# MAN2B2 (Alpha-mannosidase), Gallus gallus

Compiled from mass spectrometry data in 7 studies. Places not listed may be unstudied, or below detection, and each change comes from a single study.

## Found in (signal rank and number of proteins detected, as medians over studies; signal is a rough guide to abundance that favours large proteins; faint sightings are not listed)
• brain  rank 1700 of 6300 (1 study)
• bursa of Fabricius (Gallus gallus with Reticuloendotheliosis virus)  rank 2000 of 5600 (1 study)
• liver  rank 2000 of 5300 (1 study)
• midbrain  rank 3200 of 5800 (1 study)
• DT40 cells  rank 3600 of 6100 (1 study)

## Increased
• day 15 vs day 1 of chondrogenic culture [chondrogenic micromass cultures from chicken embryonic limb bud chondroprogenitor cells]: 5.4-fold (n=3)
• day 6 vs day 1 of chondrogenic culture [chondrogenic micromass cultures from chicken embryonic limb bud chondroprogenitor cells]: 4.2-fold (n=3)

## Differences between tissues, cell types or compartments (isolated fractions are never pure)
• migrasomes (collagen) vs cell body [Gallus gallus embryo cells]: 2.4-fold higher (n=3)
• migrasomes (trypsin) vs cell body [Gallus gallus embryo cells]: 2.4-fold higher (n=2)